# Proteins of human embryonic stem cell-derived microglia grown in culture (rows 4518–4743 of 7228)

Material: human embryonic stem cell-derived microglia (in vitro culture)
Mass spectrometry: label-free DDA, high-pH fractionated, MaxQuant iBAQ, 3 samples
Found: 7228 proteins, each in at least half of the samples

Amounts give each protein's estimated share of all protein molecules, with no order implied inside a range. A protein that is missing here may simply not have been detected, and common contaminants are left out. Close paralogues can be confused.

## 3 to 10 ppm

| symbol | protein id | description |
| --- | --- | --- |
| ADD3 | Q9UEY8 | Gamma-adducin |
| ADGRE2 | Q9UHX3 | Adhesion G protein-coupled receptor E2 |
| AGPAT2 | O15120 | 1-acyl-sn-glycerol-3-phosphate acyltransferase beta |
| AHCYL2 | Q96HN2 | Adenosylhomocysteinase 3 |
| AKT2 | P31751 | RAC-beta serine/threonine-protein kinase |
| ANAPC4 | Q9UJX5 | Anaphase-promoting complex subunit 4 |
| ANKHD1 | Q8IWZ3 | Ankyrin repeat and KH domain-containing protein 1 |
| ANKRD13A | Q8IZ07 | Ankyrin repeat domain-containing protein 13A |
| ANKRD22 | Q5VYY1 | Ankyrin repeat domain-containing protein 22 |
| ANKRD46 | Q86W74 | Ankyrin repeat domain-containing protein 46 |
| AP4S1 | Q9Y587 | AP-4 complex subunit sigma-1 |
| ARAF | P10398 | Serine/threonine-protein kinase A-Raf |
| ATL2 | Q8NHH9 | Atlastin-2 |
| BECN1 | Q14457 | Beclin-1 |
| BIRC6 | Q9NR09 | Dual E2 ubiquitin-conjugating enzyme/E3 ubiquitin-protein ligase BIRC6 |
| BMS1 | Q14692 | Ribosome biogenesis protein BMS1 homolog |
| BRAP | Q7Z569 | BRCA1-associated protein |
| BTN2A1 | Q7KYR7 | Butyrophilin subfamily 2 member A1 |
| C2orf49 | Q9BVC5 | Ashwin |
| CACUL1 | Q86Y37 | CDK2-associated and cullin domain-containing protein 1 |
| CALHM2 | Q9HA72 | Calcium homeostasis modulator protein 2 |
| CAMK2B | Q13554 | Calcium/calmodulin-dependent protein kinase type II subunit beta |
| CCDC88B | A6NC98 | Coiled-coil domain-containing protein 88B |
| CELF1 | Q92879 | CUGBP Elav-like family member 1 |
| CHST11 | Q9NPF2 | Carbohydrate sulfotransferase 11 |
| CNOT10 | Q9H9A5 | CCR4-NOT transcription complex subunit 10 |
| COMMD8 | Q9NX08 | COMM domain-containing protein 8 |
| CRTC2 | Q53ET0 | CREB-regulated transcription coactivator 2 |
| CRYBG1 | Q9Y4K1 | Beta/gamma crystallin domain-containing protein 1 |
| CTDP1 | Q9Y5B0 | RNA polymerase II subunit A C-terminal domain phosphatase |
| CTNS | O60931 | Cystinosin |
| DCAF11 | Q8TEB1 | DDB1- and CUL4-associated factor 11 |
| DDX28 | Q9NUL7 | Probable ATP-dependent RNA helicase DDX28 |
| DDX50 | Q9BQ39 | ATP-dependent RNA helicase DDX50 |
| DHRS3 | O75911 | Short-chain dehydrogenase/reductase 3 |
| DHX16 | O60231 | Pre-mRNA-splicing factor ATP-dependent RNA helicase DHX16 |
| DHX38 | Q92620 | Pre-mRNA-splicing factor ATP-dependent RNA helicase PRP16 |
| DMAC2 | Q9NW81 | Distal membrane-arm assembly complex protein 2 |
| DPP8 | Q6V1X1 | Dipeptidyl peptidase 8 |
| DUSP12 | Q9UNI6 | Dual specificity protein phosphatase 12 |
| ELOA | Q14241 | Elongin-A |
| ERAL1 | O75616 | GTPase Era, mitochondrial |
| ERCC3 | P19447 | General transcription and DNA repair factor IIH helicase/translocase subunit XPB |
| ETV6 | P41212 | Transcription factor ETV6 |
| FAIM | Q9NVQ4 | Fas apoptotic inhibitory molecule 1 |
| FAM20C | Q8IXL6 | Extracellular serine/threonine protein kinase FAM20C |
| FASTKD5 | Q7L8L6 | FAST kinase domain-containing protein 5, mitochondrial |
| FBXL15 | Q9H469 | F-box/LRR-repeat protein 15 |
| FCSK | Q8N0W3 | L-fucose kinase |
| FGR | P09769 | Tyrosine-protein kinase Fgr |
| FHIP2A | Q5W0V3 | FHF complex subunit HOOK interacting protein 2A |
| FMNL3 | Q8IVF7 | Formin-like protein 3 |
| GATB | O75879 | Glutamyl-tRNA(Gln) amidotransferase subunit B, mitochondrial |
| GCC1 | Q96CN9 | GRIP and coiled-coil domain-containing protein 1 |
| GCC2 | Q8IWJ2 | GRIP and coiled-coil domain-containing protein 2 |
| GCDH | Q92947 | Glutaryl-CoA dehydrogenase, mitochondrial |
| GEMIN5 | Q8TEQ6 | Gem-associated protein 5 |
| GIPC3 | Q8TF64 | PDZ domain-containing protein GIPC3 |
| GLRX5 | Q86SX6 | Glutaredoxin-related protein 5, mitochondrial |
| GNE | Q9Y223 | Bifunctional UDP-N-acetylglucosamine 2-epimerase/N-acetylmannosamine kinase |
| GNPDA2 | Q8TDQ7 | Glucosamine-6-phosphate deaminase 2 |
| GNPTAB | Q3T906 | N-acetylglucosamine-1-phosphotransferase subunits alpha/beta |
| GOLM1 | Q8NBJ4 | Golgi membrane protein 1 |
| GPHN | Q9NQX3 | Gephyrin |
| GTF3C5 | Q9Y5Q8 | General transcription factor 3C polypeptide 5 |
| HLA-DPA1 | P20036 | HLA class II histocompatibility antigen, DP alpha 1 chain |
| HSPA13 | P48723 | Heat shock 70 kDa protein 13 |
| IL18 | Q14116 | Interleukin-18 |
| IMP4 | Q96G21 | U3 small nucleolar ribonucleoprotein protein IMP4 |
| INPP5K | Q9BT40 | Inositol polyphosphate 5-phosphatase K |
| INTS3 | Q68E01 | Integrator complex subunit 3 |
| IPO13 | O94829 | Importin-13 |
| ISY1 | Q9ULR0 | Pre-mRNA-splicing factor ISY1 homolog |
| JUP | P14923 | Junction plakoglobin |
| KDM3B | Q7LBC6 | Lysine-specific demethylase 3B |
| KTI12 | Q96EK9 | Protein KTI12 homolog |
| LDAF1 | Q96B96 | Lipid droplet assembly factor 1 |
| LRRFIP2 | Q9Y608 | Leucine-rich repeat flightless-interacting protein 2 |
| MAD2L1 | Q13257 | Mitotic spindle assembly checkpoint protein MAD2A |
| MAFF | Q9ULX9 | Transcription factor MafF |
| MAFG | O15525 | Transcription factor MafG |
| MAOB | P27338 | Amine oxidase [flavin-containing] B |
| MAP4K2 | Q12851 | Mitogen-activated protein kinase kinase kinase kinase 2 |
| MBLAC2 | Q68D91 | Acyl-coenzyme A thioesterase MBLAC2 |
| MCRIP2 | Q9BUT9 | MAPK regulated corepressor interacting protein 2 |
| MED20 | Q9H944 | Mediator of RNA polymerase II transcription subunit 20 |
| MED4 | Q9NPJ6 | Mediator of RNA polymerase II transcription subunit 4 |
| METRNL | Q641Q3 | Meteorin-like protein |
| METTL26 | Q96S19 | Methyltransferase-like 26 |
| MIOS | Q9NXC5 | GATOR2 complex protein MIOS |
| MOCS3 | O95396 | Adenylyltransferase and sulfurtransferase MOCS3 |
| MPG | P29372 | DNA-3-methyladenine glycosylase |
| MPHOSPH10 | O00566 | U3 small nucleolar ribonucleoprotein protein MPP10 |
| MRPL35 | Q9NZE8 | Large ribosomal subunit protein bL35m |
| MSI2 | Q96DH6 | RNA-binding protein Musashi homolog 2 |
| MTFMT | Q96DP5 | Methionyl-tRNA formyltransferase, mitochondrial |
| MTFR1L | Q9H019 | Mitochondrial fission regulator 1-like |
| MTMR1 | Q13613 | Phosphatidylinositol-3-phosphate phosphatase MTMR1 |
| N4BP1 | O75113 | NEDD4-binding protein 1 |
| NAA16 | Q6N069 | N-alpha-acetyltransferase 16, NatA auxiliary subunit |
| NARS2 | Q96I59 | Asparaginyl-tRNA synthetase |
| NBAS | A2RRP1 | NBAS subunit of NRZ tethering complex |
| NCAPH | Q15003 | Condensin complex subunit 2 |
| NCKIPSD | Q9NZQ3 | NCK-interacting protein with SH3 domain |
| NDUFAF1 | Q9Y375 | Complex I intermediate-associated protein 30, mitochondrial |
| NELFB | Q8WX92 | Negative elongation factor B |
| NFYC | Q13952 | Nuclear transcription factor Y subunit gamma |
| NGLY1 | Q96IV0 | Peptide-N(4)-(N-acetyl-beta-glucosaminyl)asparagine amidase |
| NKTR | P30414 | NK-tumor recognition protein |
| NOL6 | Q9H6R4 | Nucleolar protein 6 |
| NOSIP | Q9Y314 | Nitric oxide synthase-interacting protein |
| NT5C3A | Q9H0P0 | Cytosolic 5'-nucleotidase 3A |
| NTAQ1 | Q96HA8 | Protein N-terminal glutamine amidohydrolase |
| NUDT16L1 | Q9BRJ7 | Tudor-interacting repair regulator protein |
| NUDT6 | P53370 | Nucleoside diphosphate-linked moiety X motif 6 |
| P2RY12 | Q9H244 | P2Y purinoceptor 12 |
| PADI2 | Q9Y2J8 | Protein-arginine deiminase type-2 |
| PANK2 | Q9BZ23 | Pantothenate kinase 2, mitochondrial |
| PCTP | Q9UKL6 | Phosphatidylcholine transfer protein |
| PDGFA | P04085 | Platelet-derived growth factor subunit A |
| PEX13 | Q92968 | Peroxisomal membrane protein PEX13 |
| PEX16 | Q9Y5Y5 | Peroxisomal membrane protein PEX16 |
| PEX6 | Q13608 | Peroxisomal ATPase PEX6 |
| PHAX | Q9H814 | Phosphorylated adapter RNA export protein |
| PHETA1 | Q8N4B1 | Sesquipedalian-1 |
| PI4KB | Q9UBF8 | Phosphatidylinositol 4-kinase beta |
| PLAU | P00749 | Urokinase-type plasminogen activator |
| PLCG1 | P19174 | 1-phosphatidylinositol 4,5-bisphosphate phosphodiesterase gamma-1 |
| PLEKHJ1 | Q9NW61 | Pleckstrin homology domain-containing family J member 1 |
| POLR2J/POLR2J3/POLR2J2 | P52435 | DNA-directed RNA polymerase II subunit RPB11-a |
| POM121 | Q96HA1 | Nuclear envelope pore membrane protein POM 121 |
| POTEJ | P0CG39 | POTE ankyrin domain family member J |
| PPAN | Q9NQ55 | Suppressor of SWI4 1 homolog |
| PPP3CB | P16298 | Serine/threonine-protein phosphatase 2B catalytic subunit beta isoform |
| PRAG1 | Q86YV5 | Inactive tyrosine-protein kinase PRAG1 |
| PSEN2 | P49810 | Presenilin-2 |
| QPCTL | Q9NXS2 | Glutaminyl-peptide cyclotransferase-like protein |
| RABGAP1L | Q5R372 | Rab GTPase-activating protein 1-like |
| RARS2 | Q5T160 | Probable arginine--tRNA ligase, mitochondrial |
| REEP3 | Q6NUK4 | Receptor expression-enhancing protein 3 |
| REEP4 | Q9H6H4 | Receptor expression-enhancing protein 4 |
| RELCH | Q9P260 | RAB11-binding protein RELCH |
| RILPL1 | Q5EBL4 | RILP-like protein 1 |
| RNASEH2C | Q8TDP1 | Ribonuclease H2 subunit C |
| RNF123 | Q5XPI4 | E3 ubiquitin-protein ligase RNF123 |
| RNF181 | Q9P0P0 | E3 ubiquitin-protein ligase RNF181 |
| RNF25 | Q96BH1 | E3 ubiquitin-protein ligase RNF25 |
| RNF40 | O75150 | E3 ubiquitin-protein ligase BRE1B |
| RPF1 | Q9H9Y2 | Ribosome production factor 1 |
| RPRD2 | Q5VT52 | Regulation of nuclear pre-mRNA domain-containing protein 2 |
| RRM1 | P23921 | Ribonucleoside-diphosphate reductase large subunit |
| RRP7A | Q9Y3A4 | Ribosomal RNA-processing protein 7 homolog A |
| RSRC1 | Q96IZ7 | Serine/Arginine-related protein 53 |
| RTF2 | Q9BY42 | Replication termination factor 2 |
| RTN2 | O75298 | Reticulon-2 |
| RUFY3 | Q7L099 | Protein RUFY3 |
| SAT2 | Q96F10 | Thialysine N-epsilon-acetyltransferase |
| SCFD2 | Q8WU76 | Sec1 family domain-containing protein 2 |
| SCRN3 | Q0VDG4 | Secernin-3 |
| SEC14L2 | O76054 | SEC14-like protein 2 |
| SELENON | Q9NZV5 | Selenoprotein N |
| SETD7 | Q8WTS6 | Histone-lysine N-methyltransferase SETD7 |
| SIDT2 | Q8NBJ9 | SID1 transmembrane family member 2 |
| SIRT3 | Q9NTG7 | NAD-dependent protein deacetylase sirtuin-3, mitochondrial |
| SLA | Q13239 | Src-like-adapter |
| SLC30A5 | Q8TAD4 | Proton-coupled zinc antiporter SLC30A5 |
| SLC43A2 | Q8N370 | Large neutral amino acids transporter small subunit 4 |
| SLC4A7 | Q9Y6M7 | Sodium bicarbonate cotransporter 3 |
| SLC52A2 | Q9HAB3 | Solute carrier family 52, riboflavin transporter, member 2 |
| SLC66A3 | Q8N755 | Solute carrier family 66 member 3 |
| SMC4 | Q9NTJ3 | Structural maintenance of chromosomes protein 4 |
| SMCHD1 | A6NHR9 | Structural maintenance of chromosomes flexible hinge domain-containing protein 1 |
| SPG7 | Q9UQ90 | Mitochondrial inner membrane m-AAA protease component paraplegin |
| SRFBP1 | Q8NEF9 | Serum response factor-binding protein 1 |
| ST14 | Q9Y5Y6 | Suppressor of tumorigenicity 14 protein |
| ST3GAL1 | Q11201 | CMP-N-acetylneuraminate-beta-galactosamide-alpha-2,3-sialyltransferase 1 |
| STRN3 | Q13033 | Striatin-3 |
| STX17 | P56962 | Syntaxin-17 |
| SURF6 | O75683 | Surfeit locus protein 6 |
| TATDN3 | Q17R31 | Deoxyribonuclease TATDN3 |
| TBCK | Q8TEA7 | TBC domain-containing protein kinase-like protein |
| TCEAL4 | Q96EI5 | Transcription elongation factor A protein-like 4 |
| TDP2 | O95551 | Tyrosyl-DNA phosphodiesterase 2 |
| TDRD7 | Q8NHU6 | Tudor domain-containing protein 7 |
| TMED3 | Q9Y3Q3 | Transmembrane emp24 domain-containing protein 3 |
| TMEM175 | Q9BSA9 | Endosomal/lysosomal proton channel TMEM175 |
| TMEM50A | O95807 | Transmembrane protein 50A |
| TMEM53 | Q6P2H8 | Transmembrane protein 53 |
| TMUB2 | Q71RG4 | Transmembrane and ubiquitin-like domain-containing protein 2 |
| TNIK | Q9UKE5 | TRAF2 and NCK-interacting protein kinase |
| TOX4 | O94842 | TOX high mobility group box family member 4 |
| TP53BP1 | Q12888 | TP53-binding protein 1 |
| TPST2 | O60704 | Protein-tyrosine sulfotransferase 2 |
| TRAFD1 | O14545 | TRAF-type zinc finger domain-containing protein 1 |
| TRAPPC14 | Q8WVR3 | Trafficking protein particle complex subunit 14 |
| TRIM22 | Q8IYM9 | E3 ubiquitin-protein ligase TRIM22 |
| TSPAN4 | O14817 | Tetraspanin-4 |
| TUT7 | Q5VYS8 | Terminal uridylyltransferase 7 |
| UBAP1 | Q9NZ09 | Ubiquitin-associated protein 1 |
| UNC119B | A6NIH7 | Protein unc-119 homolog B |
| UPF2 | Q9HAU5 | Regulator of nonsense transcripts 2 |
| USP25 | Q9UHP3 | Ubiquitin carboxyl-terminal hydrolase 25 |
| USP8 | P40818 | Ubiquitin carboxyl-terminal hydrolase 8 |
| UTP3 | Q9NQZ2 | Something about silencing protein 10 |
| UTP6 | Q9NYH9 | U3 small nucleolar RNA-associated protein 6 homolog |
| UVRAG | Q9P2Y5 | UV radiation resistance-associated gene protein |
| VAMP2 | P63027 | Vesicle-associated membrane protein 2 |
| VAMP4 | O75379 | Vesicle-associated membrane protein 4 |
| VPS37B | Q9H9H4 | Vacuolar protein sorting-associated protein 37B |
| WDR4 | P57081 | tRNA (guanine-N(7)-)-methyltransferase non-catalytic subunit WDR4 |
| WDR45B | Q5MNZ6 | WD repeat domain phosphoinositide-interacting protein 3 |
| WDR48 | Q8TAF3 | WD repeat-containing protein 48 |
| XAB2 | Q9HCS7 | Pre-mRNA-splicing factor SYF1 |
| XPO4 | Q9C0E2 | Exportin-4 |
| YIF1B | Q5BJH7 | Protein YIF1B |
| YTHDC1 | Q96MU7 | YTH domain-containing protein 1 |
| YTHDF1 | Q9BYJ9 | YTH domain-containing family protein 1 |
| ZC3H18 | Q86VM9 | Zinc finger CCCH domain-containing protein 18 |
| ZC3H4 | Q9UPT8 | Zinc finger CCCH domain-containing protein 4 |
| ZCRB1 | Q8TBF4 | Zinc finger CCHC-type and RNA-binding motif-containing protein 1 |
| ZEB2 | O60315 | Zinc finger E-box-binding homeobox 2 |
| ZFYVE21 | Q9BQ24 | Zinc finger FYVE domain-containing protein 21 |
| ZNF512 | Q96ME7 | Zinc finger protein 512 |
| ZNF622 | Q969S3 | Cytoplasmic 60S subunit biogenesis factor ZNF622 |
| ZNF841 | Q6ZN19 | Zinc finger protein 841 |
| ZNG1A/ZNG1C/ZNG1B/… | Q9BRT8 | Zinc-regulated GTPase metalloprotein activator 1A |